Title: Candida albicans MUC1, Muc1p

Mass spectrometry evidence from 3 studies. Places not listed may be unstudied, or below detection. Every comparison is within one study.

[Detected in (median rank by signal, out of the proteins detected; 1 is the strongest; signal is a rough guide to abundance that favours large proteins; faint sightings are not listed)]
cultured cells: rank 2500 of 3600 (1 study)
bone marrow-derived macrophages (Mus musculus with Candida albicans): rank 6300 of 9300 (1 study)

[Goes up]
Candida albicans SC5314 cells | Lee medium vs YNB minimal medium | 3-fold (n=4)